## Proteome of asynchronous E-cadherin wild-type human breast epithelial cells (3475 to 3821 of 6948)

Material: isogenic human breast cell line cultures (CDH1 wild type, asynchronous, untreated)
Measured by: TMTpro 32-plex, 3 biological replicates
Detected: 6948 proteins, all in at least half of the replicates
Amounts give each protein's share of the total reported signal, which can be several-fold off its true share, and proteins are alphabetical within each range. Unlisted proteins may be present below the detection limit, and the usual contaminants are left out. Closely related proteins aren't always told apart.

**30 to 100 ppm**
ABCB6 ATP-binding cassette sub-family B member 6
ACOT8 Acyl-coenzyme A thioesterase 8
ACSF3 Malonate--CoA ligase ACSF3, mitochondrial
ADAM15 Disintegrin and metalloproteinase domain-containing protein 15
AGO3 Protein argonaute-3
AGRN Agrin
AGTRAP Type-1 angiotensin II receptor-associated protein
AKT1 RAC-alpha serine/threonine-protein kinase
AKT2 RAC-beta serine/threonine-protein kinase
ALDH5A1 Succinate-semialdehyde dehydrogenase, mitochondrial
AP4B1 AP-4 complex subunit beta-1
ARAP1 Arf-GAP with Rho-GAP domain, ANK repeat and PH domain-containing protein 1
ARB2A Cotranscriptional regulator ARB2A
ARFGAP2 ADP-ribosylation factor GTPase-activating protein 2
ARFGAP3 ADP-ribosylation factor GTPase-activating protein 3
ARFGEF3 Brefeldin A-inhibited guanine nucleotide-exchange protein 3
ARHGAP10 Rho GTPase-activating protein 10
ARL2 ADP-ribosylation factor-like protein 2
ARPC3 Actin-related protein 2/3 complex subunit 3
ASF1A Histone chaperone ASF1A
ATP6V0A2 V-type proton ATPase 116 kDa subunit a 2
AURKA Aurora kinase A
BBX HMG box transcription factor BBX
BCAR1 Breast cancer anti-estrogen resistance protein 1
BNC1 Zinc finger protein basonuclin-1
BNIP1 Vesicle transport protein SEC20
BRCC3 Lys-63-specific deubiquitinase BRCC36
BRK1 Protein BRICK1
BTBD1 BTB/POZ domain-containing protein 1
CARM1 Histone-arginine methyltransferase CARM1
CBR4 3-oxoacyl-[acyl-carrier-protein] reductase
CCDC137 Coiled-coil domain-containing protein 137
CCDC186 Coiled-coil domain-containing protein 186
CCDC50 Coiled-coil domain-containing protein 50
CCDC90B Coiled-coil domain-containing protein 90B, mitochondrial
CCNB2 G2/mitotic-specific cyclin-B2
CCNH Cyclin-H
CDCA8 Borealin
CDK13 Cyclin-dependent kinase 13
CDK17 Cyclin-dependent kinase 17
CENPE Centromere-associated protein E
CEP131 Centrosomal protein of 131 kDa
CETN2 Centrin-2
CHAF1B Chromatin assembly factor 1 subunit B
CHCHD3 MICOS complex subunit MIC19
CHMP2A Charged multivesicular body protein 2a
CHMP4A Charged multivesicular body protein 4a
CHTOP Chromatin target of PRMT1 protein
CIC Protein capicua homolog
CINP Cyclin-dependent kinase 2-interacting protein
CIRBP Cold-inducible RNA-binding protein
CIZ1 Cip1-interacting zinc finger protein
CLMN Calmin
CLPTM1L Lipid scramblase CLPTM1L
CNST Consortin
COMMD6 COMM domain-containing protein 6
COPRS Coordinator of PRMT5 and differentiation stimulator
COPS7B COP9 signalosome complex subunit 7b
COQ5 2-methoxy-6-polyprenyl-1,4-benzoquinol methylase, mitochondrial
CRTAP Cartilage-associated protein
CSNK1E Casein kinase I isoform epsilon
CSNK1G1 Casein kinase I isoform gamma-1
CSTF2 Cleavage stimulation factor subunit 2
CTSA Lysosomal protective protein
CYB5B Cytochrome b5 type B
CYTH2 Cytohesin-2
DAPK3 Death-associated protein kinase 3
DCAF7 DDB1- and CUL4-associated factor 7
DCXR L-xylulose reductase
DDRGK1 DDRGK domain-containing protein 1
DDX49 Probable ATP-dependent RNA helicase DDX49
DENND4A C-myc promoter-binding protein
DFFB DNA fragmentation factor subunit beta
DGKH Diacylglycerol kinase eta
DHFR Dihydrofolate reductase
DHRS1 Dehydrogenase/reductase SDR family member 1
DHX34 Probable ATP-dependent RNA helicase DHX34
DIABLO Diablo IAP-binding mitochondrial protein
DNPH1 5-hydroxymethyl-dUMP N-hydrolase
DTWD1 tRNA-uridine aminocarboxypropyltransferase 1
DUSP12 Dual specificity protein phosphatase 12
ECT2 Protein ECT2
EDF1 Endothelial differentiation-related factor 1
EIF4A2 Eukaryotic initiation factor 4A-II
EIF4E Eukaryotic translation initiation factor 4E
ELOC Elongin-C
ELP3 Elongator complex protein 3
EMC8 ER membrane protein complex subunit 8
EMSY BRCA2-interacting transcriptional repressor EMSY
EPB41L4B Band 4.1-like protein 4B
ETFDH Electron transfer flavoprotein-ubiquinone oxidoreductase, mitochondrial
EXOC6B Exocyst complex component 6B
FADS2 Acyl-CoA 6-desaturase
FAM83A Protein FAM83A
FARP2 FERM, ARHGEF and pleckstrin domain-containing protein 2
FNDC3B Fibronectin type III domain-containing protein 3B
FOXK1 Forkhead box protein K1
GALNS N-acetylgalactosamine-6-sulfatase
GALNT10 Polypeptide N-acetylgalactosaminyltransferase 10
GDPGP1 GDP-D-glucose phosphorylase 1
GET4 Golgi to ER traffic protein 4 homolog
GGA1 ADP-ribosylation factor-binding protein GGA1
GIT1 ARF GTPase-activating protein GIT1
GLG1 Golgi apparatus protein 1
GMDS GDP-mannose 4,6 dehydratase
GMEB2 Glucocorticoid modulatory element-binding protein 2
GMIP GEM-interacting protein
GOLPH3L Golgi phosphoprotein 3-like
GPR108 Protein GPR108
GRPEL2 GrpE protein homolog 2, mitochondrial
GSDMD Gasdermin-D
GTF2H4 General transcription factor IIH subunit 4
GTF2H5 General transcription factor IIH subunit 5
GTF3C5 General transcription factor 3C polypeptide 5
HACL1 2-hydroxyacyl-CoA lyase 1
HAUS6 HAUS augmin-like complex subunit 6
HDHD2 Haloacid dehalogenase-like hydrolase domain-containing protein 2
HEXIM1 Protein HEXIM1
HMG20A High mobility group protein 20A
HPF1 Histone PARylation factor 1
HSPA13 Heat shock 70 kDa protein 13
HSPA1L Heat shock 70 kDa protein 1-like
HYPK Huntingtin-interacting protein K
ICAM1 Intercellular adhesion molecule 1
IDH3G Isocitrate dehydrogenase [NAD] subunit gamma, mitochondrial
IFT25 Intraflagellar transport protein 25 homolog
INPP1 Inositol polyphosphate 1-phosphatase
INPP5F Phosphatidylinositide phosphatase SAC2
INTS8 Integrator complex subunit 8
IVNS1ABP Influenza virus NS1A-binding protein
KAT6A Histone acetyltransferase KAT6A
KCTD10 BTB/POZ domain-containing adapter for CUL3-mediated RhoA degradation protein 3
KHDC4 KH homology domain-containing protein 4
KIFC1 Kinesin-like protein KIFC1
LAMP1 Lysosome-associated membrane glycoprotein 1
LAMTOR2 Ragulator complex protein LAMTOR2
LANCL1 Glutathione S-transferase LANCL1
LIMCH1 LIM and calponin homology domains-containing protein 1
LLGL2 LLGL scribble cell polarity complex component 2
LPCAT3 Lysophospholipid acyltransferase 5
LPGAT1 Acyl-CoA:lysophosphatidylglycerol acyltransferase 1
LRRFIP2 Leucine-rich repeat flightless-interacting protein 2
LSM7 U6 snRNA-associated Sm-like protein LSm7
MAP4K5 Mitogen-activated protein kinase kinase kinase kinase 5
MAP9 Microtubule-associated protein 9
MAST4 Microtubule-associated serine/threonine-protein kinase 4
MBD2 Methyl-CpG-binding domain protein 2
MCC Colorectal mutant cancer protein
MCU Calcium uniporter protein, mitochondrial
MECP2 Methyl-CpG-binding protein 2
MED1 Mediator of RNA polymerase II transcription subunit 1
MED13L Mediator of RNA polymerase II transcription subunit 13-like
MED14 Mediator of RNA polymerase II transcription subunit 14
MED16 Mediator of RNA polymerase II transcription subunit 16
MED28 Mediator of RNA polymerase II transcription subunit 28
MED4 Mediator of RNA polymerase II transcription subunit 4
MID1 E3 ubiquitin-protein ligase Midline-1
MINK1 Misshapen-like kinase 1
MLLT1 Protein ENL
MMAB Corrinoid adenosyltransferase MMAB
MMP14 Matrix metalloproteinase-14
MORF4L2 Mortality factor 4-like protein 2
MPHOSPH6 M-phase phosphoprotein 6
MPZL1 Myelin protein zero-like protein 1
MRI1 Methylthioribose-1-phosphate isomerase
MRPL1 Large ribosomal subunit protein uL1m
MRPL21 Large ribosomal subunit protein bL21m
MRPL28 Large ribosomal subunit protein bL28m
MRPL48 Large ribosomal subunit protein mL48
MRPL58 Large ribosomal subunit protein mL62
MRPS5 Small ribosomal subunit protein uS5m
MRS2 Magnesium transporter MRS2 homolog, mitochondrial
MSLN Mesothelin
MSTO1 Protein misato homolog 1
MT-ND2 NADH-ubiquinone oxidoreductase chain 2
MT1E Metallothionein-1E
MTMR1 Phosphatidylinositol-3-phosphate phosphatase MTMR1
MTMR12 Myotubularin-related protein 12
MTRF1L Peptide chain release factor 1-like, mitochondrial
NAA30 N-alpha-acetyltransferase 30
NACC1 Nucleus accumbens-associated protein 1
NAGK N-acetyl-D-glucosamine kinase
NAPRT Nicotinate phosphoribosyltransferase
NBEAL1 Neurobeachin-like protein 1
NCBP3 Nuclear cap-binding protein subunit 3
NDE1 Nuclear distribution protein nudE homolog 1
NDUFA12 NADH dehydrogenase [ubiquinone] 1 alpha subcomplex subunit 12
NDUFA13 NADH dehydrogenase [ubiquinone] 1 alpha subcomplex subunit 13
NDUFAF2 NADH dehydrogenase [ubiquinone] 1 alpha subcomplex assembly factor 2
NEXN Nexilin
NFIX Nuclear factor 1 X-type
NFRKB Nuclear factor related to kappa-B-binding protein
NOCT Nocturnin
NPM3 Nucleoplasmin-3
NT5C 5'(3')-deoxyribonucleotidase, cytosolic type
NUDT2 Bis(5'-nucleosyl)-tetraphosphatase [asymmetrical]
NUDT21 Cleavage and polyadenylation specificity factor subunit 5
NUP210 Nuclear pore membrane glycoprotein 210
NUP35 Nucleoporin NUP35
NUP88 Nuclear pore complex protein Nup88
OBSL1 Obscurin-like protein 1
OGFOD1 Prolyl 3-hydroxylase OGFOD1
OGFRL1 Opioid growth factor receptor-like protein 1
ORC6 Origin recognition complex subunit 6
PACSIN3 Protein kinase C and casein kinase substrate in neurons protein 3
PAK1 Serine/threonine-protein kinase PAK 1
PAK4 Serine/threonine-protein kinase PAK 4
PALS2 Protein PALS2
PANK4 4'-phosphopantetheine phosphatase
PDCD2L Programmed cell death protein 2-like
PDCL Phosducin-like protein
PDXK Pyridoxal kinase
PHF12 PHD finger protein 12
PHF6 PHD finger protein 6
PHKB Phosphorylase b kinase regulatory subunit beta
PHLDA3 Pleckstrin homology-like domain family A member 3
PIGO GPI ethanolamine phosphate transferase 3, catalytic subunit
PIK3CA Phosphatidylinositol 4,5-bisphosphate 3-kinase catalytic subunit alpha isoform
PIK3R1 Phosphatidylinositol 3-kinase regulatory subunit alpha
PITPNC1 Cytoplasmic phosphatidylinositol transfer protein 1
PMM1 Phosphomannomutase 1
PMVK Phosphomevalonate kinase
POLB DNA polymerase beta
POLR2D DNA-directed RNA polymerase II subunit RPB4
POLRMT DNA-directed RNA polymerase, mitochondrial
PON2 Serum paraoxonase/arylesterase 2
PPP1R35 Protein phosphatase 1 regulatory subunit 35
PPP3CB Serine/threonine-protein phosphatase 2B catalytic subunit beta isoform
PPP4R3B Serine/threonine-protein phosphatase 4 regulatory subunit 3B
PPT1 Palmitoyl-protein thioesterase 1
PQBP1 Polyglutamine-binding protein 1
PRC1 Protein regulator of cytokinesis 1
PRIM1 DNA primase small subunit
PROSER2 Proline and serine-rich protein 2
PRPF38A Pre-mRNA-splicing factor 38A
PRUNE1 Exopolyphosphatase PRUNE1
PSAP Prosaposin
PSMB9 Proteasome subunit beta type-9
PSMG2 Proteasome assembly chaperone 2
PTAR1 Protein prenyltransferase alpha subunit repeat-containing protein 1
PTPN6 Tyrosine-protein phosphatase non-receptor type 6
PTPRF Receptor-type tyrosine-protein phosphatase F
PWWP2A PWWP domain-containing protein 2A
QRICH1 Transcriptional regulator QRICH1
QTRT1 Queuine tRNA-ribosyltransferase catalytic subunit 1
RAB23 Ras-related protein Rab-23
RAB29 Ras-related protein Rab-7L1
RABL3 Rab-like protein 3
RAD51 DNA repair protein RAD51 homolog 1
RAP2B Ras-related protein Rap-2b
RBM42 RNA-binding protein 42
RDH14 Retinol dehydrogenase 14
RETREG2 Reticulophagy regulator 2
RNASEH2B Ribonuclease H2 subunit B
RNF25 E3 ubiquitin-protein ligase RNF25
RNGTT mRNA-capping enzyme
ROBO1 Roundabout homolog 1
RPIA Ribose-5-phosphate isomerase
RREB1 Ras-responsive element-binding protein 1
RSBN1L Lysine-specific demethylase RSBN1L
RSL24D1 Probable ribosome biogenesis protein RLP24
RSRC1 Serine/Arginine-related protein 53
RTN4IP1 NAD(P)H oxidoreductase RTN4IP1, mitochondrial
S100A16 Protein S100-A16
SAC3D1 SAC3 domain-containing protein 1
SCD Stearoyl-CoA desaturase
SCLY Selenocysteine lyase
SCRN2 Secernin-2
SCYL3 Protein-associating with the carboxyl-terminal domain of ezrin
SDSL Serine dehydratase-like
SEH1L Nucleoporin SEH1
SELENBP1 Methanethiol oxidase
SELENOO Protein adenylyltransferase SelO, mitochondrial
SENP1 Sentrin-specific protease 1
SFXN1 Sideroflexin-1
SH2D3A SH2 domain-containing protein 3A
SH3BP5L SH3 domain-binding protein 5-like
SIPA1L3 Signal-induced proliferation-associated 1-like protein 3
SIRT1 NAD-dependent protein deacetylase sirtuin-1
SKA3 Spindle and kinetochore-associated protein 3
SLC25A20 Mitochondrial carnitine/acylcarnitine carrier protein
SLC25A22 Mitochondrial glutamate carrier 1
SLC27A2 Long-chain fatty acid transport protein 2
SLC38A1 Sodium-coupled neutral amino acid symporter 1
SLC7A1 High affinity cationic amino acid transporter 1
SLIRP SRA stem-loop-interacting RNA-binding protein, mitochondrial
SLX9 Ribosome biogenesis protein SLX9 homolog
SORBS3 Vinexin
SPCS2 Signal peptidase complex subunit 2
STBD1 Starch-binding domain-containing protein 1
STK11IP Serine/threonine-protein kinase 11-interacting protein
STX18 Syntaxin-18
STX7 Syntaxin-7
SUOX Sulfite oxidase, mitochondrial
TATDN3 Deoxyribonuclease TATDN3
TBC1D24 TBC1 domain family member 24
TBCB Tubulin-folding cofactor B
TCAF1 TRPM8 channel-associated factor 1
TDP1 Tyrosyl-DNA phosphodiesterase 1
TDP2 Tyrosyl-DNA phosphodiesterase 2
TDRD3 Tudor domain-containing protein 3
TEAD1 Transcriptional enhancer factor TEF-1
TEX2 Testis-expressed protein 2
TFAP2A Transcription factor AP-2-alpha
TFDP1 Transcription factor Dp-1
TGFBR1 TGF-beta receptor type-1
THOC7 THO complex subunit 7
TIMM21 Mitochondrial import inner membrane translocase subunit Tim21
TIMM50 Mitochondrial import inner membrane translocase subunit TIM50
TMEM109 Voltage-gated monoatomic cation channel TMEM109
TMEM192 Transmembrane protein 192
TMEM87A Transmembrane protein 87A
TMT1A Thiol S-methyltransferase TMT1A
TNFAIP2 Tumor necrosis factor alpha-induced protein 2
TOR3A Torsin-3A
TRIM21 E3 ubiquitin-protein ligase TRIM21
TRUB1 Pseudouridylate synthase TRUB1
TTC17 Tetratricopeptide repeat protein 17
UBAP1 Ubiquitin-associated protein 1
UBE2E1 Ubiquitin-conjugating enzyme E2 E1
UBE2M NEDD8-conjugating enzyme Ubc12
UCKL1 Uridine-cytidine kinase-like 1
UGGT2 UDP-glucose:glycoprotein glucosyltransferase 2
UROD Uroporphyrinogen decarboxylase
USP25 Ubiquitin carboxyl-terminal hydrolase 25
USP36 Ubiquitin carboxyl-terminal hydrolase 36
VAV2 Guanine nucleotide exchange factor VAV2
VPS13B Intermembrane lipid transfer protein VPS13B
VPS37B Vacuolar protein sorting-associated protein 37B
VPS51 Vacuolar protein sorting-associated protein 51 homolog
VPS52 Vacuolar protein sorting-associated protein 52 homolog
WDFY2 WD repeat and FYVE domain-containing protein 2
WDFY3 WD repeat and FYVE domain-containing protein 3
WDR6 tRNA (34-2'-O)-methyltransferase regulator WDR6
WDR89 WD repeat-containing protein 89
WIPI2 WD repeat domain phosphoinositide-interacting protein 2
WIZ Protein Wiz
XPR1 Solute carrier family 53 member 1
XRCC4 DNA repair protein XRCC4
YEATS2 YEATS domain-containing protein 2
YIPF3 Protein YIPF3
ZER1 Protein zer-1 homolog
ZNF330 Zinc finger protein 330
ZNF462 Zinc finger protein 462
ZNF609 Zinc finger protein 609
ZNG1B Zinc-regulated GTPase metalloprotein activator 1B
ZRANB2 Zinc finger Ran-binding domain-containing protein 2